DG 14:0_22:6

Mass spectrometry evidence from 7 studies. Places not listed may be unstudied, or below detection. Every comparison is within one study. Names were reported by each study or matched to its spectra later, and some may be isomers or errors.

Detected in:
liver (Mus musculus): 3 studies
subcutaneous adipose tissue (Homo sapiens): 1 study
visceral adipose tissue (Homo sapiens): 1 study
brown adipose tissue (Mus musculus): 1 study
liver tumor (Mus musculus): 1 study
retina (Mus musculus): 1 study
white adipose tissue (Myotis lucifugus): 1 study